# XP_003359292.1 – 40S ribosomal protein S24 isoform X5 in Sus scrofa

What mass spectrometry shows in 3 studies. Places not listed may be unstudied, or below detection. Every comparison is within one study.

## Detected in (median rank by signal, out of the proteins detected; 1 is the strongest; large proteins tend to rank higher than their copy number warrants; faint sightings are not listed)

* muscle satellite cells — #310 of 2700 (1 study)
* skeletal muscle (thigh) — #720 of 1700 (1 study)
* skeletal muscle (upper arm) — #710 of 1600 (1 study)
* skeletal muscle — #750 of 1800 (2 studies, 710 to 790)
* heart — #1200 of 1700 (1 study)